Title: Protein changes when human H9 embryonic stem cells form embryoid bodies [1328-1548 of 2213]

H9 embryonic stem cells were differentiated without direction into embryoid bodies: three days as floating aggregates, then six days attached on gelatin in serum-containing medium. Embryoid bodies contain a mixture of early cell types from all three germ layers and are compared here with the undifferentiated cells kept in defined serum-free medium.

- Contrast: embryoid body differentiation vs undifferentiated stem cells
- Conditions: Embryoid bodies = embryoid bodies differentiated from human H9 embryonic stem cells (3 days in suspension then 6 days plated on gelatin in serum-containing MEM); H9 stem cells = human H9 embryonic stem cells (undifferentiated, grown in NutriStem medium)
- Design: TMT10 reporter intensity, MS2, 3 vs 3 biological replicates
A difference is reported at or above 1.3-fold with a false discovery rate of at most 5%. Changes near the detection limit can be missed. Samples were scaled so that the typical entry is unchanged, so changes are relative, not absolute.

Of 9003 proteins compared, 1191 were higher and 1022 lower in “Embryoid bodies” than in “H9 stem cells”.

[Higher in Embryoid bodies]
- NRG1, Pro-neuregulin-1, membrane-bound isoform  1.5x, q=0.002
- PALS1, Protein PALS1  1.5x, q=4e-06
- CFL2, Cofilin-2  1.5x, q=1e-05
- LPAR1, Lysophosphatidic acid receptor 1  1.5x, q=0.02
- GNG12, Guanine nucleotide-binding protein G(I)/G(S)/G(O) subunit gamma-12  1.5x, q=5e-05
- PCOLCE, Procollagen C-endopeptidase enhancer 1  1.5x, q=5e-06
- P3H2, Prolyl 3-hydroxylase 2  1.5x, q=5e-06
- KDM5A, Lysine-specific demethylase 5A  1.5x, q=4e-05
- WDR19, WD repeat-containing protein 19  1.5x, q=5e-06
- DDAH1, N(G),N(G)-dimethylarginine dimethylaminohydrolase 1  1.5x, q=4e-06
- PBX2, Pre-B-cell leukemia transcription factor 2  1.5x, q=0.0006
- FBXO4, F-box only protein 4  1.5x, q=2e-05
- FCHO2, F-BAR domain only protein 2  1.5x, q=5e-06
- DSP, Desmoplakin  1.5x, q=5e-06
- CAPN2, Calpain-2 catalytic subunit  1.5x, q=6e-06
- PGK2, Phosphoglycerate kinase 2  1.5x, q=0.001
- TPM2, Beta tropomyosin isoform  1.5x, q=5e-06
- NR2C2, Nuclear receptor subfamily 2 group C member 2  1.5x, q=4e-05
- BPGM, Bisphosphoglycerate mutase  1.5x, q=1e-05
- SHTN1, Shootin-1  1.5x, q=6e-06
- HMGCL, Hydroxymethylglutaryl-CoA lyase, mitochondrial  1.5x, q=0.0006
- PCBP4, Poly(rC)-binding protein 4  1.5x, q=4e-05
- NUMA1, Nuclear mitotic apparatus protein 1  1.5x, q=5e-06
- ACBD5, Acyl-CoA-binding domain-containing protein 5  1.5x, q=5e-06
- CFAP36, Cilia- and flagella-associated protein 36  1.5x, q=5e-05
- KHDRBS3, KH domain-containing, RNA-binding, signal transduction-associated protein 3  1.5x, q=6e-06
- AKR7A2, Aflatoxin B1 aldehyde reductase member 2  1.5x, q=5e-06
- PHF6, PHD finger protein 6  1.5x, q=4e-06
- KRT18, Keratin, type I cytoskeletal 18  1.5x, q=5e-06
- PRDM11, PR domain-containing protein 11  1.5x, q=0.0007
- LMAN1, Protein ERGIC-53  1.5x, q=6e-06
- FBXL20, F-box/LRR-repeat protein 20  1.5x, q=3e-05
- CRB2, Protein crumbs homolog 2  1.5x, q=6e-06
- ZFTRAF1, Zinc finger TRAF-type-containing protein 1  1.5x, q=6e-06
- EPHA2, Ephrin type-A receptor 2  1.5x, q=6e-06
- KHDRBS2, KH domain-containing, RNA-binding, signal transduction-associated protein 2  1.5x, q=7e-05
- FZD5, Frizzled-5  1.5x, q=0.0002
- RUFY3, Protein RUFY3  1.5x, q=6e-06
- IGF2BP2, Insulin-like growth factor 2 mRNA-binding protein 2  1.5x, q=6e-06
- GSTK1, Glutathione S-transferase kappa 1  1.5x, q=5e-06
- ENTPD4, Ectonucleoside triphosphate diphosphohydrolase 4  1.5x, q=0.001
- NEXN, Nexilin  1.5x, q=6e-06
- DHX40, Probable ATP-dependent RNA helicase DHX40  1.5x, q=5e-06
- AHDC1, Transcription factor Gibbin  1.5x, q=6e-06
- ARL10, ADP-ribosylation factor-like protein 10  1.5x, q=0.0004
- BBS7, BBSome complex member BBS7  1.5x, q=6e-06
- NUDT19, Acyl-coenzyme A diphosphatase NUDT19  1.4x, q=5e-05
- CFAP418, Cilia- and flagella-associated protein 418  1.4x, q=2e-05
- FBLN2, Fibulin-2  1.4x, q=6e-06
- HMGN1, Non-histone chromosomal protein HMG-14  1.4x, q=6e-05
- CNPY4, Protein canopy homolog 4  1.4x, q=6e-06
- PGK1, Phosphoglycerate kinase 1  1.4x, q=6e-06
- SLC2A12, Solute carrier family 2, facilitated glucose transporter member 12  1.4x, q=0.0003
- ZNF148, Zinc finger protein 148  1.4x, q=1e-05
- ARL13B, ADP-ribosylation factor-like protein 13B  1.4x, q=0.0001
- SPTBN2, Spectrin beta chain, non-erythrocytic 2  1.4x, q=6e-06
- CNRIP1, CB1 cannabinoid receptor-interacting protein 1  1.4x, q=0.0002
- DPP8, Dipeptidyl peptidase 8  1.4x, q=5e-05
- HNRNPUL2, Heterogeneous nuclear ribonucleoprotein U-like protein 2  1.4x, q=6e-06
- DENND4A, C-myc promoter-binding protein  1.4x, q=0.02
- EVL, Ena/VASP-like protein  1.4x, q=3e-05
- APAF1, Apoptotic protease-activating factor 1  1.4x, q=6e-06
- ZNF800, Zinc finger protein 800  1.4x, q=0.0007
- ZNF618, Zinc finger protein 618  1.4x, q=6e-06
- SYNM, Synemin  1.4x, q=0.0002
- VPS13C, Intermembrane lipid transfer protein VPS13C  1.4x, q=7e-06
- ASAP1, Arf-GAP with SH3 domain, ANK repeat and PH domain-containing protein 1  1.4x, q=0.0001
- CTDSP1, Carboxy-terminal domain RNA polymerase II polypeptide A small phosphatase 1  1.4x, q=0.002
- COL1A1, Collagen alpha-1(I) chain  1.4x, q=7e-06
- PPM1H, Protein phosphatase 1H  1.4x, q=7e-06
- COMMD5, COMM domain-containing protein 5  1.4x, q=0.0003
- HIBADH, 3-hydroxyisobutyrate dehydrogenase, mitochondrial  1.4x, q=6e-06
- COX7A2, Cytochrome c oxidase subunit 7A2, mitochondrial  1.4x, q=0.0002
- ITGB6, Integrin beta-6  1.4x, q=0.0001
- BCKDHB, 2-oxoisovalerate dehydrogenase subunit beta, mitochondrial  1.4x, q=0.001
- MBD1, Methyl-CpG-binding domain protein 1  1.4x, q=7e-06
- OPTN, Optineurin  1.4x, q=6e-06
- H1-4, Histone H1.4  1.4x, q=9e-05
- GPALPP1, GPALPP motifs-containing protein 1  1.4x, q=7e-06
- MRC2, C-type mannose receptor 2  1.4x, q=7e-06
- DOCK1, Dedicator of cytokinesis 1  1.4x, q=7e-06
- GNAI1, Guanine nucleotide-binding protein G(i) subunit alpha-1  1.4x, q=0.0001
- ACP2, Lysosomal acid phosphatase  1.4x, q=6e-06
- NPC2, NPC intracellular cholesterol transporter 2  1.4x, q=5e-06
- TTC7B, Tetratricopeptide repeat protein 7B  1.4x, q=0.0001
- SRSF4, Serine/arginine-rich splicing factor 4  1.4x, q=2e-05
- TMEFF1, Tomoregulin-1  1.4x, q=7e-06
- ELFN1, Protein ELFN1  1.4x, q=0.0001
- HAGH, Hydroxyacylglutathione hydrolase, mitochondrial  1.4x, q=8e-06
- FOXK1, Forkhead box protein K1  1.4x, q=8e-06
- DTNA, Dystrobrevin alpha  1.4x, q=8e-06
- PACS1, Phosphofurin acidic cluster sorting protein 1  1.4x, q=7e-06
- KIF26B, Kinesin-like protein KIF26B  1.4x, q=0.03
- DNAJC6, Auxilin  1.4x, q=0.0002
- ARSG, Arylsulfatase G  1.4x, q=0.005
- SDC3, Syndecan-3  1.4x, q=0.001
- FUCA1, Tissue alpha-L-fucosidase  1.4x, q=5e-05
- LIN37, Protein lin-37 homolog  1.4x, q=0.001
- SOX21, Transcription factor SOX-21  1.4x, q=0.0001
- CNN3, Calponin-3  1.4x, q=7e-06
- FPGT, Fucose-1-phosphate guanylyltransferase  1.4x, q=4e-05
- CPM, Carboxypeptidase M  1.4x, q=0.0003
- CKAP4, Cytoskeleton-associated protein 4  1.4x, q=8e-06
- SEPTIN11, Septin-11  1.4x, q=8e-06
- MYOF, Myoferlin  1.4x, q=8e-06
- ZKSCAN8, Zinc finger protein with KRAB and SCAN domains 8  1.4x, q=5e-05
- BCAS3, BCAS3 microtubule associated cell migration factor  1.4x, q=8e-06
- PLCG2, 1-phosphatidylinositol 4,5-bisphosphate phosphodiesterase gamma-2  1.4x, q=1e-05
- PKN2, Serine/threonine-protein kinase N2  1.4x, q=7e-06
- ARSA, Arylsulfatase A  1.4x, q=5e-05

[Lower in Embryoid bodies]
- TTC31, Tetratricopeptide repeat protein 31  1.4x, q=0.0004
- DHFR, Dihydrofolate reductase  1.4x, q=1e-05
- RPF2, Ribosome production factor 2 homolog  1.4x, q=1e-05
- ARG2, Arginase-2, mitochondrial  1.4x, q=1e-05
- ZBTB24, Zinc finger and BTB domain-containing protein 24  1.4x, q=1e-05
- ST14, Suppressor of tumorigenicity 14 protein  1.4x, q=0.0001
- LZTS1, Leucine zipper putative tumor suppressor 1  1.4x, q=1e-05
- ITGA6, Integrin alpha-6  1.4x, q=1e-05
- KALRN, Kalirin  1.4x, q=0.001
- MAT2A, S-adenosylmethionine synthase isoform type-2  1.4x, q=1e-05
- STEAP2, Metalloreductase STEAP2  1.4x, q=0.003
- EIF2AK4, eIF-2-alpha kinase GCN2  1.4x, q=1e-05
- FDX1, Adrenodoxin, mitochondrial  1.4x, q=0.0002
- DAGLB, Diacylglycerol lipase-beta  1.4x, q=2e-05
- BAIAP2L1, BAR/IMD domain-containing adapter protein 2-like 1  1.4x, q=1e-05
- CDCA8, Borealin  1.4x, q=1e-05
- PUS1, Pseudouridylate synthase 1 homolog  1.4x, q=1e-05
- SURF2, Surfeit locus protein 2  1.4x, q=1e-05
- MAIP1, m-AAA protease-interacting protein 1, mitochondrial  1.4x, q=2e-05
- EPHX1, Epoxide hydrolase 1  1.4x, q=1e-05
- PANX1, Pannexin-1  1.4x, q=0.001
- ITPR2, Inositol 1,4,5-trisphosphate-gated calcium channel ITPR2  1.4x, q=1e-05
- NSD1, Histone-lysine N-methyltransferase, H3 lysine-36 specific  1.4x, q=1e-05
- ACOX3, Peroxisomal acyl-coenzyme A oxidase 3  1.4x, q=0.0004
- RPL28, Large ribosomal subunit protein eL28  1.4x, q=1e-05
- SEPHS1, Selenide, water dikinase 1  1.4x, q=2e-05
- CDCA3, Cell division cycle-associated protein 3  1.4x, q=0.0007
- RASSF3, Ras association domain-containing protein 3  1.4x, q=0.0003
- SFXN5, Sideroflexin-5  1.4x, q=0.002
- HYPK, Huntingtin-interacting protein K  1.4x, q=2e-05
- NOPCHAP1, NOP protein chaperone 1  1.4x, q=2e-05
- SERPINA3, Alpha-1-antichymotrypsin  1.4x, q=0.003
- CCNH, Cyclin-H  1.4x, q=2e-05
- REXO4, RNA exonuclease 4  1.4x, q=2e-05
- AOX1, Aldehyde oxidase  1.4x, q=6e-05
- RPL18, Large ribosomal subunit protein eL18  1.4x, q=2e-05
- MKLN1, Muskelin  1.4x, q=2e-05
- SORBS1, Sorbin and SH3 domain-containing protein 1  1.4x, q=2e-05
- ZDHHC2, Palmitoyltransferase ZDHHC2  1.4x, q=0.01
- SLC8A2, Sodium/calcium exchanger 2  1.4x, q=9e-05
- HGH1, Protein HGH1 homolog  1.4x, q=1e-05
- OXA1L, Mitochondrial inner membrane protein OXA1L  1.4x, q=2e-05
- ASF1A, Histone chaperone ASF1A  1.4x, q=0.0001
- RPS25, Small ribosomal subunit protein eS25  1.4x, q=3e-05
- ZNF277, Zinc finger protein 277  1.4x, q=0.0003
- PDCD2, Programmed cell death protein 2  1.4x, q=4e-05
- TXNDC17, Thioredoxin domain-containing protein 17  1.4x, q=2e-05
- LRR1, Leucine-rich repeat protein 1  1.4x, q=6e-05
- TXLNA, Alpha-taxilin  1.4x, q=2e-05
- SAFB2, Scaffold attachment factor B2  1.4x, q=2e-05
- LLPH, Protein LLP homolog  1.4x, q=7e-05
- NAF1, H/ACA ribonucleoprotein complex non-core subunit NAF1  1.4x, q=0.0001
- KLHL12, Kelch-like protein 12  1.4x, q=0.004
- KIAA0319L, Dyslexia-associated protein KIAA0319-like protein  1.4x, q=3e-05
- SNCB, Beta-synuclein  1.4x, q=2e-05
- KIFBP, KIF-binding protein  1.4x, q=1e-05
- MGST1, Microsomal glutathione S-transferase 1  1.4x, q=2e-05
- KCTD10, BTB/POZ domain-containing adapter for CUL3-mediated RhoA degradation protein 3  1.4x, q=2e-05
- IMPDH2, Inosine-5'-monophosphate dehydrogenase 2  1.4x, q=2e-05
- TRMT1, tRNA (guanine(26)-N(2))-dimethyltransferase  1.4x, q=2e-05
- DHCR7, 7-dehydrocholesterol reductase  1.4x, q=2e-05
- ABCB6, ATP-binding cassette sub-family B member 6  1.4x, q=2e-05
- CORO2A, Coronin-2A  1.4x, q=4e-05
- RPL35, Large ribosomal subunit protein uL29  1.4x, q=0.0009
- HERC2, E3 ubiquitin-protein ligase HERC2  1.4x, q=1e-05
- CARS1, Cysteine--tRNA ligase, cytoplasmic  1.4x, q=2e-05
- MRPS28, Small ribosomal subunit protein bS1m  1.4x, q=2e-05
- KCTD3, BTB/POZ domain-containing protein KCTD3  1.4x, q=7e-05
- TMA7/TMA7B, Translation machinery-associated protein 7  1.4x, q=8e-05
- FKBP4, Peptidyl-prolyl cis-trans isomerase FKBP4  1.4x, q=2e-05
- SALL3, Sal-like protein 3  1.4x, q=2e-05
- ZNHIT6, Box C/D snoRNA protein 1  1.4x, q=2e-05
- RRS1, Ribosome biogenesis regulatory protein homolog  1.4x, q=2e-05
- RRP15, RRP15-like protein  1.4x, q=2e-05
- DHX37, Probable ATP-dependent RNA helicase DHX37  1.4x, q=2e-05
- PAGR1, PAXIP1-associated glutamate-rich protein 1  1.4x, q=6e-05
- POLR1B, DNA-directed RNA polymerase I subunit RPA2  1.4x, q=2e-05
- MAP4K4, non-specific serine/threonine protein kinase  1.4x, q=2e-05
- DHPS, Deoxyhypusine synthase  1.4x, q=2e-05
- SPOUT1, 28S rRNA (uridine-N(3))-methyltransferase  1.4x, q=4e-05
- TSPYL1, Testis-specific Y-encoded-like protein 1  1.4x, q=3e-05
- NACA, Nascent polypeptide-associated complex subunit alpha  1.4x, q=1e-05
- RAP1GAP2, Rap1 GTPase-activating protein 2  1.4x, q=0.005
- SLC16A1, Monocarboxylate transporter 1  1.4x, q=0.0001
- NET1, Neuroepithelial cell-transforming gene 1 protein  1.4x, q=0.0003
- BCCIP, BRCA2 and CDKN1A-interacting protein  1.4x, q=0.0002
- RPS12, Small ribosomal subunit protein eS12  1.4x, q=5e-05
- STRAP, Serine-threonine kinase receptor-associated protein  1.4x, q=2e-05
- HCCS, Holocytochrome c-type synthase  1.4x, q=1e-05
- AMD1, S-adenosylmethionine decarboxylase proenzyme  1.4x, q=0.01
- CNKSR2, Connector enhancer of kinase suppressor of ras 2  1.4x, q=0.001
- TGIF1, Homeobox protein TGIF1  1.4x, q=0.0002
- NOL6, Nucleolar protein 6  1.4x, q=1e-05
- STAU1, Double-stranded RNA-binding protein Staufen homolog 1  1.4x, q=2e-05
- CNKSR1, Connector enhancer of kinase suppressor of ras 1  1.4x, q=0.05
- CDK5RAP1, Mitochondrial tRNA methylthiotransferase CDK5RAP1  1.4x, q=0.0007
- RPL14, Large ribosomal subunit protein eL14  1.4x, q=2e-05
- POLR1E, DNA-directed RNA polymerase I subunit RPA49  1.4x, q=2e-05
- MRPS9, Small ribosomal subunit protein uS9m  1.4x, q=2e-05
- GPRIN1, G protein-regulated inducer of neurite outgrowth 1  1.4x, q=2e-05
- SUSD2, Sushi domain-containing protein 2  1.4x, q=0.003
- RPL35A, Large ribosomal subunit protein eL33  1.3x, q=2e-05
- AARS1, Alanine--tRNA ligase, cytoplasmic  1.3x, q=2e-05
- RNF10, E3 ubiquitin-protein ligase RNF10  1.3x, q=0.0002
- UGT3A2, UDP-glucuronosyltransferase 3A2  1.3x, q=0.0007
- DDX56, Probable ATP-dependent RNA helicase DDX56  1.3x, q=2e-05
- HK1, Hexokinase-1  1.3x, q=2e-05
- HSPH1, Heat shock protein 105 kDa  1.3x, q=2e-05
- CDC25C, M-phase inducer phosphatase 3  1.3x, q=0.0001
- PROSER2, Proline and serine-rich protein 2  1.3x, q=0.0009
- CTSV, Cathepsin L2  1.3x, q=2e-05